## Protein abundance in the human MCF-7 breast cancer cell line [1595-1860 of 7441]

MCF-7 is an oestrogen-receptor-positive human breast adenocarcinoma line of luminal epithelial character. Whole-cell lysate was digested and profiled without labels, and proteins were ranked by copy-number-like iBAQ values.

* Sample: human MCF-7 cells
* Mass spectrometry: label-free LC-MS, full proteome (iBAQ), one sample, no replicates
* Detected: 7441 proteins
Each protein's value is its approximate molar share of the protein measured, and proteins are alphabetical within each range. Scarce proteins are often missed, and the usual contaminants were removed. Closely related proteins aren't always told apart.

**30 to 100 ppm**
ACAD9 (Complex I assembly factor ACAD9, mitochondrial); ACADSB (Short/branched chain specific acyl-CoA dehydrogenase, mitochondrial); ACP2 (Lysosomal acid phosphatase); ACSF3 (Malonate--CoA ligase ACSF3, mitochondrial); ACY1 (Aminoacylase-1); ADNP (Activity-dependent neuroprotector homeobox protein); ADPGK (ADP-dependent glucokinase); AGFG1 (Arf-GAP domain and FG repeat-containing protein 1); AGTRAP (Type-1 angiotensin II receptor-associated protein); AKT1 (RAC-alpha serine/threonine-protein kinase); AKT1S1 (Proline-rich AKT1 substrate 1); ALDH1B1 (Aldehyde dehydrogenase X, mitochondrial); ALKBH4 (Alpha-ketoglutarate-dependent dioxygenase alkB homolog 4); ANXA3 (Annexin A3); AP3M1 (AP-3 complex subunit mu-1); ARF4 (ADP-ribosylation factor 4); ARFIP1 (Arfaptin-1); ARHGDIB (Rho GDP-dissociation inhibitor 2); ATP2B4 (Plasma membrane calcium-transporting ATPase 4); ATP6V1D (V-type proton ATPase subunit D); ATXN10 (Ataxin-10).
BDH2 (Dehydrogenase/reductase SDR family member 6); BRD4 (Bromodomain-containing protein 4); C8orf82 (UPF0598 protein C8orf82); CAPG (Macrophage-capping protein); CBR4 (3-oxoacyl-[acyl-carrier-protein] reductase); CCDC43 (Coiled-coil domain-containing protein 43); CCS (Copper chaperone for superoxide dismutase); CD59 (CD59 glycoprotein); CD81 (CD81 antigen); CDK11B (Cyclin-dependent kinase 11B); CGGBP1 (CGG triplet repeat-binding protein 1); CHCHD2/CHCHD2P9 (Coiled-coil-helix-coiled-coil-helix domain-containing protein 2); CHERP (Calcium homeostasis endoplasmic reticulum protein); CLASP1 (CLIP-associating protein 1); CLPTM1 (Putative lipid scramblase CLPTM1); CLPX (ATP-dependent clpX-like chaperone, mitochondrial); CMSS1 (Protein CMSS1); CNOT3 (CCR4-NOT transcription complex subunit 3); CNP (2',3'-cyclic-nucleotide 3'-phosphodiesterase); COG4 (Conserved oligomeric Golgi complex subunit 4); COG5 (Conserved oligomeric Golgi complex subunit 5).
COG7 (Conserved oligomeric Golgi complex subunit 7); COPG2 (Coatomer subunit gamma-2); COPS7B (COP9 signalosome complex subunit 7b); CORO7 (Coronin-7); CPSF2 (Cleavage and polyadenylation specificity factor subunit 2); CRK (Adapter molecule crk); CTNNBL1 (Beta-catenin-like protein 1); CTPS2 (CTP synthase 2); CUL2 (Cullin-2); CUL3 (Cullin-3); CUX1 (Homeobox protein cut-like 1); DCTN3 (Dynactin subunit 3); DDB2 (DNA damage-binding protein 2); DECR2 (Peroxisomal 2,4-dienoyl-CoA reductase [(3E)-enoyl-CoA-producing]); DHRS7 (Dehydrogenase/reductase SDR family member 7); DHTKD1 (2-oxoadipate dehydrogenase complex component E1); DHX36 (ATP-dependent DNA/RNA helicase DHX36); DLG1 (Disks large homolog 1); DNASE2 (Deoxyribonuclease-2-alpha); DPYSL5 (Dihydropyrimidinase-related protein 5); DRG2 (Developmentally-regulated GTP-binding protein 2).
DUSP3 (Dual specificity protein phosphatase 3); EEFSEC (Selenocysteine-specific elongation factor); EIF2B4 (Translation initiation factor eIF2B subunit delta); EIF3J (Eukaryotic translation initiation factor 3 subunit J); ELMOD2 (ELMO domain-containing protein 2); EMC3 (ER membrane protein complex subunit 3); ERP44 (Endoplasmic reticulum resident protein 44); ESRP1 (Epithelial splicing regulatory protein 1); FAF2 (FAS-associated factor 2); FAH (Fumarylacetoacetase); FAR1 (Fatty acyl-CoA reductase 1); FBL (rRNA 2'-O-methyltransferase fibrillarin); FDXR (NADPH:adrenodoxin oxidoreductase, mitochondrial); FER (Tyrosine-protein kinase Fer); FIP1L1 (Pre-mRNA 3'-end-processing factor FIP1); FKBP2 (Peptidyl-prolyl cis-trans isomerase FKBP2); FLII (Protein flightless-1 homolog); FOXK1 (Forkhead box protein K1); FTSJ3 (pre-rRNA 2'-O-ribose RNA methyltransferase FTSJ3); GABARAPL2 (Gamma-aminobutyric acid receptor-associated protein-like 2); GALM (Galactose mutarotase).
GAPVD1 (GTPase-activating protein and VPS9 domain-containing protein 1); GINS3 (DNA replication complex GINS protein PSF3); GLG1 (Golgi apparatus protein 1); GNG10 (Guanine nucleotide-binding protein G(I)/G(S)/G(O) subunit gamma-10); GRHL2 (Grainyhead-like protein 2 homolog); GRK2 (Beta-adrenergic receptor kinase 1); GRPEL1 (GrpE protein homolog 1, mitochondrial); GTF3C5 (General transcription factor 3C polypeptide 5); GTPBP4 (GTP-binding protein 4); GYS1 (Glycogen [starch] synthase, muscle); HDAC2 (Histone deacetylase 2); HEXB (Beta-hexosaminidase subunit beta); HID1 (Protein HID1); HSDL2 (Hydroxysteroid dehydrogenase-like protein 2); IARS2 (Isoleucine--tRNA ligase, mitochondrial); IGSF3 (Immunoglobulin superfamily member 3); ILVBL (2-hydroxyacyl-CoA lyase 2); INPP4B (Inositol polyphosphate 4-phosphatase type II); ISY1 (Pre-mRNA-splicing factor ISY1 homolog); KATNAL2 (Katanin p60 ATPase-containing subunit A-like 2); KCTD5 (BTB/POZ domain-containing protein KCTD5).
LAMP2 (Lysosome-associated membrane glycoprotein 2); LNPEP (Leucyl-cystinyl aminopeptidase); LSS (Lanosterol synthase); LUC7L2 (Putative RNA-binding protein Luc7-like 2); LUC7L3 (Luc7-like protein 3); LZTFL1 (Leucine zipper transcription factor-like protein 1); MAP2K1 (Dual specificity mitogen-activated protein kinase kinase 1); MAPK13 (Mitogen-activated protein kinase 13); MAPKAPK2 (MAP kinase-activated protein kinase 2); MB (Myoglobin); MCMBP (Mini-chromosome maintenance complex-binding protein); ME1 (NADP-dependent malic enzyme); MED18 (Mediator of RNA polymerase II transcription subunit 18); MED20 (Mediator of RNA polymerase II transcription subunit 20); METTL16 (RNA N(6)-adenosine-methyltransferase METTL16); MMS19 (MMS19 nucleotide excision repair protein homolog); MORF4L1 (Mortality factor 4-like protein 1); MOV10 (Helicase MOV-10); MPG (DNA-3-methyladenine glycosylase); MRE11 (Double-strand break repair protein MRE11); MRPL19 (Large ribosomal subunit protein bL19m).
MRPL22 (Large ribosomal subunit protein uL22m); MRPL23 (Large ribosomal subunit protein uL23m); MRPL33 (Large ribosomal subunit protein bL33m); MRPL45 (Large ribosomal subunit protein mL45); MRPL9 (Large ribosomal subunit protein bL9m); MRPS12 (Small ribosomal subunit protein uS12m); MRPS26 (Small ribosomal subunit protein mS26); MRPS28 (Small ribosomal subunit protein bS1m); MRPS9 (Small ribosomal subunit protein uS9m); MRRF (Ribosome-recycling factor, mitochondrial); MTREX (Exosome RNA helicase MTR4); MYH10 (Myosin-10); MYL1 (Myosin light chain 1/3, skeletal muscle isoform); MYO6 (Unconventional myosin-VI); NCAPD2 (Condensin complex subunit 1); NCAPH (Condensin complex subunit 2); NCBP2 (Nuclear cap-binding protein subunit 2); NCLN (BOS complex subunit NCLN); NDUFAF2 (NADH dehydrogenase [ubiquinone] 1 alpha subcomplex assembly factor 2); NDUFB1 (NADH dehydrogenase [ubiquinone] 1 beta subcomplex subunit 1); NDUFS1 (NADH-ubiquinone oxidoreductase 75 kDa subunit, mitochondrial).
NELFCD (Negative elongation factor C/D); NHERF2 (Na(+)/H(+) exchange regulatory cofactor NHE-RF2); NNT (NAD(P) transhydrogenase, mitochondrial); NOL7 (U3 small nucleolar RNA-associated protein NOL7); NOP58 (Nucleolar protein 58); NOSIP (Nitric oxide synthase-interacting protein); NPEPL1 (Probable aminopeptidase NPEPL1); NPTN (Neuroplastin); NSFL1C (NSFL1 cofactor p47); NT5DC2 (5'-nucleotidase domain-containing protein 2); NTMT1 (N-terminal Xaa-Pro-Lys N-methyltransferase 1); NUCB1 (Nucleobindin-1); NUMA1 (Nuclear mitotic apparatus protein 1); NUP153 (Nuclear pore complex protein Nup153); OVCA2 (Esterase OVCA2); OXSR1 (Serine/threonine-protein kinase OSR1); PAPSS1 (Bifunctional 3'-phosphoadenosine 5'-phosphosulfate synthase 1); PC (Pyruvate carboxylase, mitochondrial); PCBD2 (Pterin-4-alpha-carbinolamine dehydratase 2); PCK2 (Phosphoenolpyruvate carboxykinase [GTP], mitochondrial); PDS5B (Sister chromatid cohesion protein PDS5 homolog B).
PDXK (Pyridoxal kinase); PELP1 (Proline-, glutamic acid- and leucine-rich protein 1); PGM5 (Phosphoglucomutase-like protein 5); PHF6 (PHD finger protein 6); PITPNA (Phosphatidylinositol transfer protein alpha isoform); PITRM1 (Presequence protease, mitochondrial); PKP3 (Plakophilin-3); PLD3 (5'-3' exonuclease PLD3); PLEC (Plectin); PLOD3 (Multifunctional procollagen lysine hydroxylase and glycosyltransferase LH3); PLPBP (Pyridoxal phosphate homeostasis protein); POLD1 (DNA polymerase delta catalytic subunit); POLR2B (DNA-directed RNA polymerase II subunit RPB2); POLR2L (DNA-directed RNA polymerases I, II, and III subunit RPABC5); POP4 (Ribonuclease P protein subunit p29); PPCS (Phosphopantothenate--cysteine ligase); PPIL3 (Peptidyl-prolyl cis-trans isomerase-like 3); PPP1R12A (Protein phosphatase 1 regulatory subunit 12A); PRCP (Lysosomal Pro-X carboxypeptidase); PRPF6 (Pre-mRNA-processing factor 6); PSENEN (Gamma-secretase subunit PEN-2).
PSPH (Phosphoserine phosphatase); PTCD3 (Small ribosomal subunit protein mS39); PTGR2 (Prostaglandin reductase 2); PURB (Transcriptional regulator protein Pur-beta); PYCR2 (Pyrroline-5-carboxylate reductase 2); RAB3D (Ras-related protein Rab-3D); RAD23A (UV excision repair protein RAD23 homolog A); RAP2C (Ras-related protein Rap-2c); RBM10 (RNA-binding protein 10); RCC1 (Regulator of chromosome condensation); RGS10 (Regulator of G-protein signaling 10); RILPL2 (RILP-like protein 2); RNASEH2C (Ribonuclease H2 subunit C); RPP14 (Ribonuclease P protein subunit p14); RPRD1B (Regulation of nuclear pre-mRNA domain-containing protein 1B); RRBP1 (Ribosome-binding protein 1); S100A14 (Protein S100-A14); S100P (Protein S100-P); SACM1L (Phosphatidylinositol-3-phosphatase SAC1); SAP30 (Histone deacetylase complex subunit SAP30); SATB1 (DNA-binding protein SATB1).
SCAMP1 (Secretory carrier-associated membrane protein 1); SCAMP4 (Secretory carrier-associated membrane protein 4); SCRIB (Protein scribble homolog); SEC11A (Signal peptidase complex catalytic subunit SEC11A); SEC62 (Translocation protein SEC62); SH3GL1 (Endophilin-A2); SHTN1 (Shootin-1); SLC27A3 (Long-chain fatty acid transport protein 3); SLC4A1AP (Kanadaptin); SNX12 (Sorting nexin-12); SPTLC1 (Serine palmitoyltransferase 1); SREK1 (Splicing regulatory glutamine/lysine-rich protein 1); SRSF11 (Serine/arginine-rich splicing factor 11); SSU72 (RNA polymerase II subunit A C-terminal domain phosphatase SSU72); STAM (Signal transducing adapter molecule 1); STAMBP (STAM-binding protein); STUB1 (E3 ubiquitin-protein ligase CHIP); STX12 (Syntaxin-12); STX6 (Syntaxin-6); SUPT5H (Transcription elongation factor SPT5); SYNJ2BP (Synaptojanin-2-binding protein).
THEM6 (Protein THEM6); THNSL1 (Threonine synthase-like 1); THOC1 (THO complex subunit 1); TIMM44 (Mitochondrial import inner membrane translocase subunit TIM44); TLE3 (Transducin-like enhancer protein 3); TMA16 (Translation machinery-associated protein 16); TMEM97 (Sigma intracellular receptor 2); TMT1A (Thiol S-methyltransferase TMT1A); TNPO3 (Transportin-3); TOMM40 (Mitochondrial import receptor subunit TOM40 homolog); TOP2B (DNA topoisomerase 2-beta); TP53I11 (Tumor protein p53-inducible protein 11); TRA2A (Transformer-2 protein homolog alpha); TRAPPC3 (Trafficking protein particle complex subunit 3); TRAPPC4 (Trafficking protein particle complex subunit 4); TRMT10C (tRNA methyltransferase 10 homolog C); TRNT1 (CCA tRNA nucleotidyltransferase 1, mitochondrial); TXNRD2 (Thioredoxin reductase 2, mitochondrial); UBE2O ((E3-independent) E2 ubiquitin-conjugating enzyme); UBE2Z (Ubiquitin-conjugating enzyme E2 Z); UBL4A (Ubiquitin-like protein 4A).
UCK2 (Uridine-cytidine kinase 2); UROD (Uroporphyrinogen decarboxylase); USP39 (Ubiquitin carboxyl-terminal hydrolase 39); VAPA (Vesicle-associated membrane protein-associated protein A); VIM (Vimentin); VRK1 (Serine/threonine-protein kinase VRK1); WDHD1 (WD repeat and HMG-box DNA-binding protein 1); WDR18 (WD repeat-containing protein 18); XRCC4 (DNA repair protein XRCC4); YKT6 (Synaptobrevin homolog YKT6); ZAP70 (Tyrosine-protein kinase ZAP-70); ZC3H15 (Zinc finger CCCH domain-containing protein 15); ZNF428 (Zinc finger protein 428); ZPR1 (Zinc finger protein ZPR1).